**Chlorocebus sabaeus RPL22L1 (Ribosomal protein L22 like 1)**

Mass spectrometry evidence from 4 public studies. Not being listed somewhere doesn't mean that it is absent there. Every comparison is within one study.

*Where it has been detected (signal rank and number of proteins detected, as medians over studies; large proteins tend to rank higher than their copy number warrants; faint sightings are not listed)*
* Vero E6 cells (Chlorocebus sabaeus with Severe acute respiratory syndrome coronavirus 2)	no. 1700 of 4400 (3 studies, 570 to 2900)
* Vero E6 cells	no. 2200 of 5100 (2 studies, 1700 to 2700)
* COS-7 cells	no. 3600 of 7900 (1 study)